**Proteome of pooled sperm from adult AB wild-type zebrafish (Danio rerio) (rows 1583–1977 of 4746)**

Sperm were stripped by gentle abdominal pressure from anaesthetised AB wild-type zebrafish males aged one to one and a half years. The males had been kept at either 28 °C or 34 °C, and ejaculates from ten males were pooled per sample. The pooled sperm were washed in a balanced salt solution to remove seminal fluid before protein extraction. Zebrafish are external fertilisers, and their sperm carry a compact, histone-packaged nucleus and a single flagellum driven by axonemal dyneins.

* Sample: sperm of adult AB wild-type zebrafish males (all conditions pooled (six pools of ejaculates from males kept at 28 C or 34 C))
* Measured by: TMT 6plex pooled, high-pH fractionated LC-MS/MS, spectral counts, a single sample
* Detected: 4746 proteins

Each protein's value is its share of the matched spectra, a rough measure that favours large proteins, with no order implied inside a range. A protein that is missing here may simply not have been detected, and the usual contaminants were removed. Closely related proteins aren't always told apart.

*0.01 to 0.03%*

| symbol | description |
| --- | --- |
| aadat | Kynurenine/alpha-aminoadipate aminotransferase, mitochondrial |
| abcc12 | ATP-binding cassette, sub-family C (CFTR/MRP), member 12 |
| abce1 | ATP-binding cassette sub-family E member 1 |
| abhd10b | Palmitoyl-protein thioesterase ABHD10, mitochondrial |
| abhd14b | Putative protein-lysine deacylase ABHD14B |
| acacb | acetyl-CoA carboxylase |
| acadsb | Short/branched chain specific acyl-CoA dehydrogenase, mitochondrial |
| acot13 | Acyl-CoA thioesterase 13 |
| acy1 | N-acyl-aliphatic-L-amino acid amidohydrolase |
| acy3.2 | N-acyl-aromatic-L-amino acid amidohydrolase (carboxylate-forming) B |
| acyp1 | Acylphosphatase |
| ada | Adenosine deaminase |
| adhfe1 | Hydroxyacid-oxoacid transhydrogenase, mitochondrial |
| adi1 | Acireductone dioxygenase |
| adka | Adenosine kinase |
| adsl | Adenylosuccinate lyase |
| agr1 | Ag1 |
| ahi1 | Abelson helper integration site 1 |
| alad | Delta-aminolevulinic acid dehydratase |
| alms1 | ALMS1 centrosome and basal body-associated protein |
| amt | Aminomethyltransferase |
| angel1 | Protein angel homolog 1 isoform X1 |
| ankrd13a | Ankyrin repeat domain 13A |
| anp32a | Acidic leucine-rich nuclear phosphoprotein 32 family member A |
| anxa3a | Annexin |
| ap1g1 | AP-1 complex subunit gamma |
| ap3b1a | AP-3 complex subunit beta |
| aplf | Aprataxin and PNK-like factor isoform X1 |
| apmap | Adipocyte plasma membrane-associated protein |
| apool | MICOS complex subunit |
| aptx | Aprataxin |
| arl6ip5b | PRA1 family protein |
| arpc1a | Actin-related protein 2/3 complex subunit |
| arpc4 | Actin-related protein 2/3 complex subunit 4 |
| asz1 | Ankyrin repeat, SAM and basic leucine zipper domain-containing protein 1 |
| atad1b | Outer mitochondrial transmembrane helix translocase |
| atg4b | Cysteine protease ATG4B |
| atp2a3 | Calcium-transporting ATPase |
| atp5mf | ATP synthase subunit f, mitochondrial |
| atp6v1c1a | V-type proton ATPase subunit C 1-A |
| atp8b4 | Phospholipid-transporting ATPase |
| axdnd1 | Axonemal dynein light chain domain-containing 1 |
| bcat1 | Branched-chain-amino-acid aminotransferase |
| bckdha | 2-oxoisovalerate dehydrogenase subunit alpha |
| bfb | Complement component bfb |
| bin2b | Bridging integrator 2 isoform X1 |
| brd3b | Bromodomain-containing protein 3 isoform X1 |
| c1qbp | Complement component 1 Q subcomponent-binding protein, mitochondrial |
| c2cd3 | C2 domain-containing protein 3 |
| c4b | Complement C4-B |
| cbx1a | Chromobox homolog 1a (HP1 beta homolog Drosophila) |
| cby1 | Leucine-rich protein |
| ccdc22 | Coiled-coil domain-containing protein 22 |
| cdc42bpb | non-specific serine/threonine protein kinase |
| cep162 | Centrosomal protein of 162 kDa |
| cep89 | Centrosomal protein of 89 kDa |
| cetp | Cholesteryl ester transfer protein |
| cfap184 | Coiled-coil domain-containing 96 |
| cfap221 | Cilia- and flagella-associated protein 221 |
| cfap263 | Cilia- and flagella-associated protein 263 |
| cfhl1 | Complement factor H like 1 precursor |
| cfhl5 | Complement factor H-related protein 2 |
| chmp4c | Charged multivesicular body protein 4c |
| chp1 | Calcineurin B homologous protein 1 |
| clic1 | Chloride intracellular channel protein |
| clybl | Citrate lyase beta-like |
| cndp1 | Uncharacterized protein LOC619255 precursor |
| cnpy3 | Protein canopy homolog 3 |
| cox6a1 | Cytochrome c oxidase subunit |
| cox6c | Cytochrome c oxidase subunit 6C |
| cox7a2a | Cytochrome c oxidase subunit 7A2, mitochondrial |
| cpt1aa | Carnitine palmitoyltransferase 1A |
| crp2 | Pentraxin family member |
| csnk1a1 | non-specific serine/threonine protein kinase |
| ctdspl2a | CTD small phosphatase-like protein 2-A |
| ctrb.1 | Chymotrypsin B1 precursor |
| czib | CXXC motif containing zinc binding protein |
| dcps | m7GpppX diphosphatase |
| dctn2 | Dynactin subunit 2 |
| dcxr | L-xylulose reductase |
| ddx3xa | RNA helicase |
| ddx5 | RNA helicase |
| dgkaa | Diacylglycerol kinase |
| dhrs13a.3 | Dehydrogenase/reductase (SDR family) member 13a, duplicate 3 |
| dhrs4 | Dehydrogenase/reductase (SDR family) member 4 |
| dhtkd1 | 2-oxoadipate dehydrogenase complex component E1 |
| dhx9 | RNA helicase |
| dnai7 | Dynein axonemal intermediate chain 7 |
| dnajb11 | DnaJ homolog subfamily B member 11 |
| dnajb6a | DnaJ heat shock protein family (Hsp40) member B6a |
| dock1 | Dedicator of cytokinesis 1 |
| dock5 | Dedicator of cytokinesis 5 |
| dph7 | methylated diphthine methylhydrolase |
| dpysl2b | Dihydropyrimidinase-related protein 2 isoform X1 |
| dynlt1b | Dynein light chain Tctex-type 1 |
| eef1a1a | Elongation factor 1-alpha |
| eif3f | Eukaryotic translation initiation factor 3 subunit F |
| eif3ha | Eukaryotic translation initiation factor 3 subunit H-A |
| ela2 | pancreatic elastase II |
| engase | Cytosolic endo-beta-N-acetylglucosaminidase |
| enosf1 | L-fuconate dehydratase |
| ephx2 | Bifunctional epoxide hydrolase 2 |
| eps15 | Epidermal growth factor receptor pathway substrate 15 |
| ercc3 | General transcription and DNA repair factor IIH helicase/translocase subunit XPB |
| erh | Enhancer of rudimentary homolog |
| erlin1 | Erlin-1 |
| ero1b | ERO1-like protein beta isoform X1 |
| ezra | Ezrin |
| f11r.1 | Junctional adhesion molecule A |
| fabp1b.2 | Fatty acid-binding protein, liver |
| fabp7a | Fatty acid-binding protein, brain |
| fanci | Fanconi anemia group I protein isoform X1 |
| fbxo36a | F-box only protein 36 |
| fdxr | NADPH:adrenodoxin oxidoreductase, mitochondrial |
| fth1a | Ferritin |
| galk2 | Galactokinase 2 |
| galt | Galactose-1-phosphate uridylyltransferase |
| gba2 | Non-lysosomal glucosylceramidase |
| gca | Grancalcin |
| gcdhb | Glutaryl-CoA dehydrogenase, mitochondrial |
| gdpd1 | Glycerophosphodiester phosphodiesterase domain-containing 1 |
| gdpd3a | Glycerophosphodiester phosphodiesterase domain containing 1 like |
| gkup | Glucuronokinase with putative uridyl pyrophosphorylase |
| gnai1 | Guanine nucleotide-binding protein G(i) subunit alpha-1 |
| gorasp2 | Golgi reassembly stacking protein 2, 55kDa |
| got2a | Aspartate aminotransferase, mitochondrial |
| gsto1 | Glutathione S-transferase omega |
| gstt1a | glutathione transferase |
| gyg1a | glycogenin glucosyltransferase |
| gys1 | Glycogen [starch] synthase |
| hcfc1b | Host cell factor 1 |
| hdhd3 | Haloacid dehalogenase-like hydrolase domain-containing protein 3 |
| heatr3 | HEAT repeat-containing 3 |
| herc4 | HECT and RLD domain-containing E3 ubiquitin protein ligase 4 |
| hibadhb | 3-hydroxyisobutyrate dehydrogenase |
| hltf | Helicase-like transcription factor |
| hmgcl | Hydroxymethylglutaryl-CoA lyase, mitochondrial |
| hmgn2 | High mobility group nucleosomal-binding domain 2 |
| hnrnpa1a | Heterogeneous nuclear ribonucleoprotein A1 isoform X1 |
| hnrnpa1b | Heterogeneous nuclear ribonucleoprotein A1 |
| hnrnph3 | Heterogeneous nuclear ribonucleoprotein H3 (2H9) |
| hnrnpk | Heterogeneous nuclear ribonucleoprotein K |
| hnrnpl2 | Heterogeneous nuclear ribonucleoprotein L2 |
| hrasb | small monomeric GTPase |
| hsbp1b | Heat shock factor-binding protein 1 |
| hsd17b12b | Very-long-chain 3-oxoacyl-CoA reductase-B |
| hspa14 | Heat shock 70 kDa protein 14 |
| ifi44f1 | Si:ch211-197g15.10 protein |
| impdh2 | Inosine-5'-monophosphate dehydrogenase 2 |
| ipo9 | Importin-9 |
| itih2 | Inter-alpha-trypsin inhibitor heavy chain 2 |
| kgd4 | 28S ribosomal protein S36, mitochondrial |
| khsrp | Far upstream element-binding protein 2 |
| kpna1 | Importin subunit alpha |
| ktn1 | Kinectin 1 |
| lactb | Serine beta-lactamase-like protein LACTB, mitochondrial isoform X1 |
| larp4b | La-related protein 4B isoform X1 |
| lhpp | Phospholysine phosphohistidine inorganic pyrophosphate phosphatase |
| LOC100005318 | Uncharacterized protein LOC100005318 |
| LOC100005599 | Uncharacterized protein LOC100005599 |
| LOC100149647 | Tctex1 domain-containing protein 3-like |
| LOC100333826 | Fas-binding factor 1 homolog isoform X1 |
| LOC101882729 | AIG1-type G domain-containing protein |
| LOC101885296 | PB1 domain-containing protein |
| LOC562648 |  |
| LOC569153 | Legumain |
| LOC795051 | Neuroblast differentiation-associated protein AHNAK-like isoform X1 |
| lrpap1 | Alpha-2-macroglobulin receptor-associated protein |
| lrrc34 | Leucine-rich repeat-containing 34 |
| lrrc40 | Leucine-rich repeat-containing protein 40 |
| lrrc74b | Leucine-rich repeat-containing protein 74B |
| lsm8 | U6 snRNA-associated Sm-like protein LSm8 |
| lss | Terpene cyclase/mutase family member |
| lta4h | Leukotriene A(4) hydrolase |
| lum | Lumican |
| man2c1 | alpha-mannosidase |
| map2k2a | Dual specificity mitogen-activated protein kinase kinase 2 |
| map2k4a | mitogen-activated protein kinase kinase |
| mapre1a | Microtubule-associated protein RP/EB family member 1 |
| mat2aa | S-adenosylmethionine synthase |
| mcts1 | Malignant T-cell-amplified sequence 1 |
| mdh1b | Putative malate dehydrogenase 1B |
| mesd | LRP chaperone MESD |
| mfn1b | Mitofusin-1 isoform X1 |
| mlf1 | Myeloid leukemia factor 1 |
| mms19 | MMS19 nucleotide excision repair protein homolog |
| morn3 | MORN repeat-containing protein 3 |
| mrto4 | Ribosome assembly factor mrt4 |
| mslna | Mesothelin isoform X1 |
| mthfd2l | methenyltetrahydrofolate cyclohydrolase |
| mtif2 | Translation initiation factor IF-2, mitochondrial |
| mtpn | Myotrophin |
| mtx1b | Metaxin |
| mvd | Diphosphomevalonate decarboxylase |
| myo9b | Myosin IXb |
| myofl | Myoferlin |
| naa15a | N-alpha-acetyltransferase 15, NatA auxiliary subunit |
| naa50 | N-alpha-acetyltransferase 50 |
| naca | Nascent polypeptide-associated complex subunit alpha |
| naxd | ATP-dependent (S)-NAD(P)H-hydrate dehydratase |
| ncapg | Condensin complex subunit 3 |
| ndufa8 | NADH dehydrogenase [ubiquinone] 1 alpha subcomplex subunit 8 |
| ndufab1a | Acyl carrier protein |
| ndufb6 | NADH dehydrogenase [ubiquinone] 1 beta subcomplex subunit 6 |
| ndufc2 | NADH dehydrogenase [ubiquinone] 1 subunit C2 |
| ndufs5 | NADH dehydrogenase [ubiquinone] iron-sulfur protein 5 |
| ngly1 | Peptide-N(4)-(N-acetyl-beta-glucosaminyl)asparagine amidase |
| nme2a | Nucleoside diphosphate kinase |
| nono | Non-POU domain-containing octamer-binding protein |
| nphp4 | Nephrocystin-4 isoform X2 |
| nub1 | NEDD8 ultimate buster 1 isoform X1 |
| nubp1 | Cytosolic Fe-S cluster assembly factor nubp1 |
| nubpl | Iron-sulfur protein NUBPL |
| nup153 | Nuclear pore complex protein Nup153 |
| nup35 | Nucleoporin NUP35 |
| nup37 | Nucleoporin 37 |
| nup62l | Nuclear pore glycoprotein p62 |
| ogdhb | 2-oxoglutarate dehydrogenase complex component E1 |
| oplah | 5-oxoprolinase |
| osgep | tRNA N6-adenosine threonylcarbamoyltransferase |
| pa2g4b | Proliferation-associated 2G4, b |
| pabpc1b | Polyadenylate-binding protein |
| pafah1b1a | Lissencephaly-1 homolog A |
| parp12a | Poly (ADP-ribose) polymerase family, member 12a |
| paxx | PAXX non-homologous end joining factor |
| pcmt | Protein-L-isoaspartate(D-aspartate) O-methyltransferase |
| pcmtl | Protein-L-isoaspartate O-methyltransferase |
| pdcd4a | Programmed cell death 4a |
| pdpr | Pyruvate dehydrogenase phosphatase regulatory subunit, mitochondrial |
| pebp1 | Phosphatidylethanolamine binding protein |
| pfdn2 | Prefoldin subunit 2 |
| pfdn4 | Prefoldin subunit 4 |
| pfdn5 | Pfdn5 protein |
| pfn2a | Profilin |
| pgam1b | Phosphoglycerate mutase |
| pi4kaa | 1-phosphatidylinositol 4-kinase |
| pierce1 | Piercer of microtubule wall 2 protein |
| pip4k2c | Phosphatidylinositol 5-phosphate 4-kinase type-2 gamma |
| pld7 | Phospholipase D family, member 7 |
| plgrkt | Plasminogen receptor (KT) |
| pnpo | pyridoxal 5'-phosphate synthase |
| poc1b | POC1 centriolar protein homolog B |
| pold2 | DNA polymerase delta subunit 2 |
| porb | NADPH--cytochrome P450 reductase |
| ppa2 | inorganic diphosphatase |
| ppm1aa | Protein phosphatase 1A |
| ppp2r1bb | Protein phosphatase 2 (Formerly 2A), regulatory subunit A, beta isoform |
| ppp3ccb | Serine/threonine-protein phosphatase |
| ppp4cb | Serine/threonine-protein phosphatase 4 catalytic subunit B |
| prkacbb | cAMP-dependent protein kinase |
| prpf38b | Pre-mRNA-splicing factor 38B |
| prxl2b | Prostamide/prostaglandin F synthase |
| psap | Prosaposin |
| psat1 | Phosphoserine aminotransferase |
| psmb13a | Proteasome subunit beta |
| ptgdsb.1 | Lipocalin-type prostaglandin D synthase-like protein |
| ptges3a | Prostaglandin E synthase 3 |
| ptpn11a | Tyrosine-protein phosphatase non-receptor type |
| ptpn6 | Tyrosine-protein phosphatase non-receptor type |
| pvalb4 | Parvalbumin |
| pycr3 | Pyrroline-5-carboxylate reductase 3 |
| qars1 | glutamine--tRNA ligase |
| rab1aa | Ras-related protein Rab-1A |
| rab3gap1 | Rab3 GTPase-activating protein catalytic subunit |
| rab41 | RAB41, member RAS oncogene family |
| rab8a | Ras-related protein Rab-8A |
| rabepk | Rab9 effector protein with kelch motifs |
| rap1gds1 | Rap1 GTPase-GDP dissociation stimulator 1 |
| rbbp6 | E3 ubiquitin-protein ligase RBBP6 isoform 1 |
| rbm39b | RNA binding motif protein 39b isoform X1 |
| rcc1 | Regulator of chromosome condensation |
| rdh14b | Retinol dehydrogenase 14 |
| rela | Transcription factor p65 isoform X1 |
| retsat | All-trans-retinol 13,14-reductase |
| rfc2 | Replication factor C subunit 2 |
| rida | Reactive intermediate imine deaminase A homolog |
| rilpl2 | RILP-like protein 2 |
| rmdn1 | Regulator of microtubule dynamics protein 1 |
| rnpep | Aminopeptidase B isoform X1 |
| rpgrb | Retinitis pigmentosa GTPase regulator b |
| rpl15 | Ribosomal protein L15 |
| rpl21 | 60S ribosomal protein L21 |
| rpl26 | Large ribosomal subunit protein uL24 |
| rpl28 | Large ribosomal subunit protein eL28 |
| rpl30 | Large ribosomal subunit protein eL30 |
| rpl35a | Large ribosomal subunit protein eL33 |
| rpl36a | Large ribosomal subunit protein eL42 |
| rpl38 | Large ribosomal subunit protein eL38 |
| rplp2l | Large ribosomal subunit protein P2 |
| rps23 | Small ribosomal subunit protein uS12 |
| rps5 | Small ribosomal subunit protein uS7 |
| rsl1d1 | Large ribosomal subunit protein uL1 |
| rtcb | RNA-splicing ligase RtcB homolog |
| s100u | S100 calcium-binding protein U |
| samm50a | Sorting and assembly machinery component 50 homolog A |
| sccpdhb | Saccharopine dehydrogenase-like oxidoreductase |
| sdcbp2 | Sdcbp protein |
| sec24c | Protein transport protein Sec24C isoform X1 |
| sec31b | Protein transport protein Sec31A isoform X1 |
| selenoj | Selenoprotein J |
| selenow | Selenoprotein W |
| sema4e | Semaphorin-4E |
| septin15 | Septin |
| serbp1a | SERPINE1 mRNA binding protein 1a isoform X1 |
| serpina7 | Serpin peptidase inhibitor, clade A (Alpha-1 antiproteinase, antitrypsin), member 7 isoform X1 |
| serpind1 | Heparin cofactor 2 isoform X1 |
| sf3b3 | Splicing factor 3B subunit 3 |
| sfpq | Splicing factor proline/glutamine rich (Polypyrimidine tract binding protein associated) |
| sfxn2 | Sidoreflexin |
| sfxn3 | Sidoreflexin |
| sh3gl1a | Endophilin-A2 |
| shmt2 | glycine hydroxymethyltransferase |
| si:ch211-125e6.7 | Uncharacterized protein LOC100002541 precursor |
| si:ch73-233m11.2 | NACHT, LRR and PYD domains-containing protein 3 |
| si:ch73-236c18.8 | Deoxynucleoside triphosphate triphosphohydrolase SAMHD1-like |
| si:dkey-100n19.2 | Uncharacterized protein C8orf74 homolog |
| si:dkey-222f8.3 | Uridylate-specific endoribonuclease |
| si:dkey-267j14.7 | Leucine-rich repeat and IQ domain-containing protein 3 isoform X1 |
| si:dkey-30j10.5 | Si:dkey-30j10.5 |
| si:dkey-69o16.5 | Si:dkey-69o16.5 |
| sirt5 | NAD-dependent protein deacylase sirtuin-5, mitochondrial |
| skic8 | Superkiller complex protein 8 |
| slc25a22a | Mitochondrial glutamate carrier 1 |
| slc44a2 | Choline transporter-like protein 2 |
| slc4a8 | Anion exchange protein |
| smarcal1 | SWI/SNF-related matrix-associated actin-dependent regulator of chromatin subfamily A-like protein 1 |
| smarcc1a | SWI/SNF complex subunit SMARCC1 isoform X1 |
| smpd4 | Sphingomyelin phosphodiesterase 4 |
| snap23.1 | Synaptosomal-associated protein |
| snx2 | Sorting nexin-2 |
| sod2 | Superoxide dismutase |
| spag8 | Sperm-associated antigen 8 |
| spata4 | Spermatogenesis-associated 4 |
| spata6 | Spermatogenesis-associated protein 6 isoform X1 |
| spice1 | Spindle and centriole-associated protein 1 |
| srm | Spermidine synthase |
| ssb | Lupus La protein |
| ssr1 | Translocon-associated protein subunit alpha |
| st14 | Suppressor of tumorigenicity 14 protein homolog |
| stambpa | STAM-binding protein-like A |
| stat5b | Signal transducer and activator of transcription |
| stk26 | non-specific serine/threonine protein kinase |
| stk3 | Serine/threonine-protein kinase 3 |
| stpg1 | O(6)-methylguanine-induced apoptosis 2 |
| sult2st2 | Sulfotransferase |
| sult6b1 | Sulfotransferase 6B1 |
| sybl1 | Vesicle-associated membrane protein 7 |
| sypl2a | Synaptophysin-like 2a |
| tbce | Tubulin-specific chaperone E |
| tchp | Trichoplein keratin filament-binding protein |
| tfr1b | Transferrin receptor protein 1 |
| tha1 | Threonine aldolase 1 |
| timm44 | Mitochondrial import inner membrane translocase subunit TIM44 |
| tjp2a | Tight junction protein ZO-2 isoform X1 |
| tkfc | Triokinase/FMN cyclase |
| tmed10 | Transmembrane emp24 domain-containing protein 10 |
| tmed4 | Transmembrane emp24 domain-containing protein 4 precursor |
| tmem214 | Transmembrane protein 214 |
| tmsb1 | Thymosin beta |
| tmsb4x | Thymosin beta |
| tnikb | non-specific serine/threonine protein kinase |
| top1a | DNA topoisomerase I |
| tpmt | Probable thiopurine S-methyltransferase |
| trrap | Transformation/transcription domain-associated protein |
| ttc6 | Tetratricopeptide repeat protein 6 isoform X1 |
| tuba4l | Tubulin alpha chain |
| u2af2b | Splicing factor U2AF subunit |
| uap1 | UDP-N-acetylglucosamine pyrophosphorylase 1 |
| uba6 | Si:dkey-82j4.2 |
| ube2kb | E2 ubiquitin-conjugating enzyme |
| unga | Uracil-DNA glycosylase |
| upf1 | Regulator of nonsense transcripts 1 |
| uqcc1 | Ubiquinol-cytochrome c reductase complex assembly factor 1 |
| uqcc2 | Ubiquinol-cytochrome-c reductase complex assembly factor 2 |
| urod | Uroporphyrinogen decarboxylase |
| usp2a | Ubiquitin carboxyl-terminal hydrolase |
| vapa | Vesicle-associated membrane protein-associated protein A |
| vaspb | Vasodilator-stimulated phosphoprotein b |
| vcla | Metavinculin |
| vps29 | Vacuolar protein sorting-associated protein 29 |
| vps35l | VPS35 endosomal protein-sorting factor-like |
| vps36 | Vacuolar protein-sorting-associated protein 36 |
| wu:fb60f06 | chitinase |
| xpot | Exportin-T |
| ybx1 | Y-box-binding protein 1 |
| zfyve19 | Abscission/NoCut checkpoint regulator |
| zgc:101858 | Uncharacterized protein LOC449555 |
| zgc:110319 | NFU1 iron-sulfur cluster scaffold homolog, mitochondrial |
| zgc:112408 | Zgc:112408 |
| zgc:113828 | Thyroxine-binding globulin |
| zgc:153142 | UPF0728 protein C10orf53 homolog |
| zgc:153284 | SH3 domain-binding glutamic acid-rich-like protein 3 isoform 1 |
| zgc:193807 | Uncharacterized protein LOC555981 |
| zgc:92360 | Uncharacterized protein LOC436988 |
| zgc:92591 | Histone H2B |